## Polar acids and sugars in fasting blood plasma of human never smokers aged 40–80

This group contains never-smoking adults aged 40 to 80 from a US multicenter COPD cohort in which most participants were heavy smokers. Fasting plasma was collected at enrollment. Very polar metabolites were measured by hydrophilic interaction chromatography coupled to tandem mass spectrometry in negative ion mode.

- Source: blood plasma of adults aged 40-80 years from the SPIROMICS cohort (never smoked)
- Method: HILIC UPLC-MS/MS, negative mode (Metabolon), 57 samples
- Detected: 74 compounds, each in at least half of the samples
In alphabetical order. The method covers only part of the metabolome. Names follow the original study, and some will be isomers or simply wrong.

- 1,6-Anhydroglucose
- 2,3-Dihydroxybutyric acid
- 2,3-Dihydroxyisovaleric acid
- 2-Aminoadipic acid
- 2-Hydroxy-4-(methylthio)butanoic acid
- 2-Hydroxybutyric acid or 2-Hydroxyisobutyric acid
- 2-Hydroxyphenylacetic acid
- 2-Keto-3-deoxygluconic acid
- 2-Oxobutyric acid
- 2-Oxoglutaric acid
- 2-Oxooctanoic acid
- 3,4-Dihydroxybutyric acid
- 3-(2-Methoxyethoxy)propanoic acid
- 3-Hydroxy-3-methylglutaric acid
- 3-Hydroxyadipic acid
- 3-Hydroxyhexanoic acid
- 3-Hydroxyisobutyric acid
- 3-Methylglutaconic acid
- 4-Hydroxy-2-oxoglutaric acid
- 4-Pyridoxic acid
- 5-Acetylamino-6-amino-3-methyluracil
- 5-Acetylamino-6-formylamino-3-methyluracil
- Allantoin
- alpha-Ketoglutaramate (tentative)
- Arabitol or Xylitol
- Arabonic acid or Xylonic acid
- Ascorbic acid 2-sulfate
- Citraconic acid or Glutaconic acid
- Decadienedioic acid (tentative)
- Dihydroorotic acid
- Erythritol
- Erythronic acid (tentative)
- Ethylmalonic acid
- FA 7:1;DC (tentative)
- Fructose
- Fumaric acid
- Gluconic acid
- Glucose
- Glucuronic acid
- Glutaric acid
- Glyceric acid
- Guanidoacetic acid
- Gulonic acid (tentative)
- Homocitrulline
- Hydantoin-5-propionic acid
- Hypotaurine
- Lyxonic acid
- Maleic acid
- Malonic acid
- Mannitol or Sorbitol
- Mannonic acid (tentative)
- Mannose
- Methylmalonic acid
- Methylsuccinic acid
- myo-Inositol
- N-Acetylcarnosine
- N-Acetylglutamine
- N-Acetylglycine
- N-Acetylhistidine
- N-Acetylserine
- Orotic acid
- Orotidine
- Pentonic acid (tentative)
- Perfluorooctanesulfonic acid
- Quinic acid
- Ribitol
- Ribonic acid
- S-Sulfocysteine
- Salicylic acid
- Succinic acid
- Succinoyltaurine
- Threonic acid
- Urocanic acid
- Xanthine

The list contains sugars and sugar alcohols such as glucose, mannose, myo-inositol and erythritol, together with TCA-cycle intermediates such as succinate, fumarate and 2-oxoglutarate. It also includes small organic acids from amino acid catabolism, such as methylmalonic and 2-aminoadipic acid. The caffeine breakdown products 5-acetylamino-6-amino-3-methyluracil and its formylamino analogue reflect caffeine intake.